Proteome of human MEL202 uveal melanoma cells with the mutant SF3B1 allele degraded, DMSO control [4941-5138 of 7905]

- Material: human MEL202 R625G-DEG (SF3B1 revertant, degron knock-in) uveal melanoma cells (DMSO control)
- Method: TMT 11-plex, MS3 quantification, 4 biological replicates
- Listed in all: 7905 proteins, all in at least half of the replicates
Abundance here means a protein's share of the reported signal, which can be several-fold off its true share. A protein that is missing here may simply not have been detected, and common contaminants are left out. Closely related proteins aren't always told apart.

| Gene | Name | Abundance (ppm) |
| --- | --- | --- |
| FAM234A | Protein FAM234A | 32 |
| GPN3 | GPN-loop GTPase 3 | 32 |
| BID | BH3-interacting domain death agonist | 32 |
| BOLA1 | BolA-like protein 1 | 32 |
| RPS6KA4 | Ribosomal protein S6 kinase alpha-4 | 32 |
| NEK2 | Serine/threonine-protein kinase Nek2 | 32 |
| ARL2BP | ADP-ribosylation factor-like protein 2-binding protein | 32 |
| S100A8 | Protein S100-A8 | 32 |
| TMEM201 | Transmembrane protein 201 | 32 |
| APPBP2 | Amyloid protein-binding protein 2 | 32 |
| SAP30 | Histone deacetylase complex subunit SAP30 | 32 |
| PPP1R3D | Protein phosphatase 1 regulatory subunit 3D | 32 |
| CAAP1 | Caspase activity and apoptosis inhibitor 1 | 32 |
| SSH2 | Protein phosphatase Slingshot homolog 2 | 32 |
| CEP85 | Centrosomal protein of 85 kDa | 32 |
| INPP1 | Inositol polyphosphate 1-phosphatase | 32 |
| APBB2 | Amyloid beta precursor protein binding family B member 2 | 32 |
| FBLIM1 | Filamin-binding LIM protein 1 | 32 |
| SHOC2 | Leucine-rich repeat protein SHOC-2 | 32 |
| PLEKHG3 | Pleckstrin homology domain-containing family G member 3 | 32 |
| SFT2D3 | Vesicle transport protein SFT2C | 32 |
| NAA20 | N-alpha-acetyltransferase 20 | 32 |
| GNG12 | Guanine nucleotide-binding protein G(I)/G(S)/G(O) subunit gamma-12 | 32 |
| HSBP1 | Heat shock factor-binding protein 1 | 32 |
| CTTNBP2 | Cortactin-binding protein 2 | 32 |
| FLVCR1 | Choline/ethanolamine transporter FLVCR1 | 32 |
| ABCC10 | ATP-binding cassette sub-family C member 10 | 32 |
| PAAT | ATPase PAAT | 32 |
| NGDN | Neuroguidin | 32 |
| MINPP1 | Multiple inositol polyphosphate phosphatase 1 | 32 |
| MOB3A | MOB kinase activator 3A | 32 |
| CEP152 | Centrosomal protein of 152 kDa | 32 |
| CHTOP | Chromatin target of PRMT1 protein | 32 |
| CEP44 | Centrosomal protein of 44 kDa | 32 |
| SLC35F2 | Solute carrier family 35 member F2 | 32 |
| NADSYN1 | Glutamine-dependent NAD(+) synthetase | 32 |
| XXYLT1 | Xyloside xylosyltransferase 1 | 32 |
| AGAP1 | Arf-GAP with GTPase, ANK repeat and PH domain-containing protein 1 | 32 |
| ZNHIT2 | Zinc finger HIT domain-containing protein 2 | 32 |
| TRMT13 | tRNA:m(4)X modification enzyme TRM13 homolog | 32 |
| TXNL4B | Thioredoxin-like protein 4B | 32 |
| CARNMT1 | Carnosine N-methyltransferase | 32 |
| PEX6 | Peroxisomal ATPase PEX6 | 32 |
| ZNF148 | Zinc finger protein 148 | 32 |
| NFKBIB | NF-kappa-B inhibitor beta | 32 |
| COA6 | Cytochrome c oxidase assembly factor 6 homolog | 32 |
| CLCN3 | H(+)/Cl(-) exchange transporter 3 | 32 |
| USF1 | Upstream stimulatory factor 1 | 32 |
| FAS | Tumor necrosis factor receptor superfamily member 6 | 31 |
| MALSU1 | Mitochondrial assembly of ribosomal large subunit protein 1 | 31 |
| NFIX | Nuclear factor 1 X-type | 31 |
| COX16 | Cytochrome c oxidase assembly protein COX16 homolog, mitochondrial | 31 |
| SUSD5 | Sushi domain-containing protein 5 | 31 |
| SESTD1 | SEC14 domain and spectrin repeat-containing protein 1 | 31 |
| INPP4A | Inositol polyphosphate-4-phosphatase type I A | 31 |
| PDXP | Chronophin | 31 |
| PBX2 | Pre-B-cell leukemia transcription factor 2 | 31 |
| SELENOH | Selenoprotein H | 31 |
| RASGRP3 | Ras guanyl-releasing protein 3 | 31 |
| ATP5MK | ATP synthase F(0) complex subunit k, mitochondrial | 31 |
| PIK3CA | Phosphatidylinositol 4,5-bisphosphate 3-kinase catalytic subunit alpha isoform | 31 |
| RNF31 | E3 ubiquitin-protein ligase RNF31 | 31 |
| PIGU | GPI-anchor transamidase component PIGU | 31 |
| NTAN1 | Protein N-terminal asparagine amidohydrolase | 31 |
| BABAM1 | BRISC and BRCA1-A complex member 1 | 31 |
| UBAC2 | Ubiquitin-associated domain-containing protein 2 | 31 |
| APLP2 | Amyloid beta precursor like protein 2 | 31 |
| SFRP1 | Secreted frizzled-related protein 1 | 31 |
| PPTC7 | Protein phosphatase PTC7 homolog | 31 |
| ZNF593 | Zinc finger protein 593 | 31 |
| DHX35 | Probable ATP-dependent RNA helicase DHX35 | 31 |
| LRRC4B | Leucine-rich repeat-containing protein 4B | 31 |
| EXO1 | Exonuclease 1 | 31 |
| ZNF592 | Zinc finger protein 592 | 31 |
| PSTPIP2 | Proline-serine-threonine phosphatase-interacting protein 2 | 31 |
| FAM117B | Protein FAM117B | 31 |
| HACD2 | Very-long-chain (3R)-3-hydroxyacyl-CoA dehydratase 2 | 31 |
| NIT1 | Deaminated glutathione amidase | 31 |
| METTL17 | Ribosome assembly protein METTL17, mitochondrial | 31 |
| AAR2 | Protein AAR2 homolog | 31 |
| ELFN1 | Protein ELFN1 | 31 |
| ZBTB7A | Zinc finger and BTB domain-containing protein 7A | 31 |
| NCAPD3 | Condensin-2 complex subunit D3 | 31 |
| TNIP1 | TNFAIP3-interacting protein 1 | 31 |
| ZNF704 | Zinc finger protein 704 | 31 |
| GARRE1 | Granule associated Rac and RHOG effector protein 1 | 31 |
| UBE2E3 | Ubiquitin-conjugating enzyme E2 E3 | 31 |
| UBE4A | Ubiquitin conjugation factor E4 A | 31 |
| PAXIP1 | PAX-interacting protein 1 | 31 |
| MT-ATP6 | ATP synthase F(0) complex subunit a | 31 |
| LANCL1 | Glutathione S-transferase LANCL1 | 31 |
| SIGMAR1 | Sigma non-opioid intracellular receptor 1 | 31 |
| SDF2 | Stromal cell-derived factor 2 | 31 |
| ZNF664 | Zinc finger protein 664 | 31 |
| POFUT2 | GDP-fucose protein O-fucosyltransferase 2 | 31 |
| SPAG1 | Sperm-associated antigen 1 | 31 |
| UBL5 | Ubiquitin-like protein 5 | 31 |
| RAD17 | Cell cycle checkpoint protein RAD17 | 31 |
| FAIM | Fas apoptotic inhibitory molecule 1 | 31 |
| CEP170B | Centrosomal protein of 170 kDa protein B | 31 |
| UFM1 | Ubiquitin-fold modifier 1 | 31 |
| ZNF579 | Zinc finger protein 579 | 31 |
| PHRF1 | PHD and RING finger domain-containing protein 1 | 30 |
| DGUOK | Deoxyguanosine kinase, mitochondrial | 30 |
| APOBEC3C | DNA dC->dU-editing enzyme APOBEC-3C | 30 |
| C11orf68 | UPF0696 protein C11orf68 | 30 |
| WASHC3 | WASH complex subunit 3 | 30 |
| TUT4 | Terminal uridylyltransferase 4 | 30 |
| CYHR1 | Cysteine and histidine-rich protein 1 | 30 |
| KAZN | Kazrin | 30 |
| NOPCHAP1 | NOP protein chaperone 1 | 30 |
| CDC37L1 | Hsp90 co-chaperone Cdc37-like 1 | 30 |
| GYG2 | Glycogenin-2 | 30 |
| NAB1 | NGFI-A-binding protein 1 | 30 |
| KCTD18 | BTB/POZ domain-containing protein KCTD18 | 30 |
| CPNE7 | Copine-7 | 30 |
| CRPPA | D-ribitol-5-phosphate cytidylyltransferase | 30 |
| RHOT1 | Mitochondrial Rho GTPase 1 | 30 |
| KAT8 | Histone acetyltransferase KAT8 | 30 |
| AAMDC | Mth938 domain-containing protein | 30 |
| ZNF280D | Zinc finger protein 280D | 30 |
| MTERF1 | Transcription termination factor 1, mitochondrial | 30 |
| TENT2 | Poly(A) RNA polymerase GLD2 | 30 |
| GMNN | Geminin | 30 |
| POLA2 | DNA polymerase alpha subunit B | 30 |
| RBCK1 | RanBP-type and C3HC4-type zinc finger-containing protein 1 | 30 |
| COMMD5 | COMM domain-containing protein 5 | 30 |
| YJU2 | Splicing factor YJU2 | 30 |
| PDF | Peptide deformylase, mitochondrial | 30 |
| NPHP3 | Nephrocystin-3 | 30 |
| TOMM20 | Mitochondrial import receptor subunit TOM20 homolog | 30 |
| PRMT7 | Protein arginine N-methyltransferase 7 | 30 |
| UBL3 | Ubiquitin-like protein 3 | 30 |
| BAG1 | BAG family molecular chaperone regulator 1 | 30 |
| ARIH2 | E3 ubiquitin-protein ligase ARIH2 | 30 |
| EFNB3 | Ephrin-B3 | 30 |
| RIPOR1 | Rho family-interacting cell polarization regulator 1 | 30 |
| CNPY4 | Protein canopy homolog 4 | 30 |
| PIK3R2 | Phosphatidylinositol 3-kinase regulatory subunit beta | 30 |
| TRADD | Tumor necrosis factor receptor type 1-associated DEATH domain protein | 30 |
| THEM4 | Acyl-coenzyme A thioesterase THEM4 | 30 |
| MRM1 | rRNA methyltransferase 1, mitochondrial | 30 |
| SGCE | Epsilon-sarcoglycan | 30 |
| CDC25B | M-phase inducer phosphatase 2 | 30 |
| R3HCC1 | R3H and coiled-coil domain-containing protein 1 | 30 |
| GNAI3 | Guanine nucleotide-binding protein G(i) subunit alpha-3 | 30 |
| SFXN4 | Sideroflexin-4 | 30 |
| EIF4EBP2 | Eukaryotic translation initiation factor 4E-binding protein 2 | 30 |
| ADA | Adenosine deaminase | 30 |
| TMCC1 | Transmembrane and coiled-coil domains protein 1 | 30 |
| SP3 | Transcription factor Sp3 | 30 |
| NUBPL | Iron-sulfur cluster transfer protein NUBPL | 30 |
| IFRD1 | Interferon-related developmental regulator 1 | 30 |
| POMGNT1 | Protein O-linked-mannose beta-1,2-N-acetylglucosaminyltransferase 1 | 30 |
| KIAA1671 | Uncharacterized protein KIAA1671 | 30 |
| SLC39A10 | Zinc transporter ZIP10 | 30 |
| KDM6A | Lysine-specific demethylase 6A | 30 |
| WDR20 | WD repeat-containing protein 20 | 30 |
| ZNF7 | Zinc finger protein 7 | 30 |
| YTHDF1 | YTH domain-containing family protein 1 | 29 |
| PRUNE1 | Exopolyphosphatase PRUNE1 | 29 |
| NHSL1 | NHS-like protein 1 | 29 |
| SCAP | Sterol regulatory element-binding protein cleavage-activating protein | 29 |
| MRPL40 | Large ribosomal subunit protein mL40 | 29 |
| EDNRB | Endothelin receptor type B | 29 |
| CRYBG3 | Very large A-kinase anchor protein | 29 |
| SYNGR2 | Synaptogyrin-2 | 29 |
| ARHGAP10 | Rho GTPase-activating protein 10 | 29 |
| TRAF7 | E3 ubiquitin-protein ligase TRAF7 | 29 |
| ZNF787 | Zinc finger protein 787 | 29 |
| SUOX | Sulfite oxidase, mitochondrial | 29 |
| CRELD2 | Protein disulfide isomerase CRELD2 | 29 |
| ABCA8 | ABC-type organic anion transporter ABCA8 | 29 |
| MT-ND2 | NADH-ubiquinone oxidoreductase chain 2 | 29 |
| SLC6A6 | Sodium- and chloride-dependent taurine transporter | 29 |
| PGGT1B | Geranylgeranyl transferase type-1 subunit beta | 29 |
| HERPUD2 | Homocysteine-responsive endoplasmic reticulum-resident ubiquitin-like domain member 2 protein | 29 |
| SCO2 | Protein SCO2 homolog, mitochondrial | 29 |
| OGFOD3 | 2-oxoglutarate and iron-dependent oxygenase domain-containing protein 3 | 29 |
| KMT2C | Histone-lysine N-methyltransferase 2C | 29 |
| PLEKHA4 | Pleckstrin homology domain-containing family A member 4 | 29 |
| NDEL1 | Nuclear distribution protein nudE-like 1 | 29 |
| PRMT2 | Protein arginine N-methyltransferase 2 | 29 |
| ZNF131 | Zinc finger protein 131 | 29 |
| GTPBP3 | 5-taurinomethyluridine-[tRNA] synthase subunit GTPB3, mitochondrial | 29 |
| EPB41L5 | Band 4.1-like protein 5 | 29 |
| ZNF146 | Zinc finger protein OZF | 29 |
| MTMR1 | Phosphatidylinositol-3-phosphate phosphatase MTMR1 | 29 |
| AGO1 | Protein argonaute-1 | 29 |
| PYCR3 | Pyrroline-5-carboxylate reductase 3 | 29 |
| ZNF629 | Zinc finger protein 629 | 29 |
| MRFAP1 | MORF4 family-associated protein 1 | 29 |
| ESPL1 | Separin | 29 |
| COX17 | Cytochrome c oxidase copper chaperone | 29 |
| ERG28 | Ergosterol biosynthetic protein 28 homolog | 29 |
| PHF10 | PHD finger protein 10 | 29 |
| NEDD1 | Protein NEDD1 | 29 |
| MTSS1 | Protein MTSS 1 | 29 |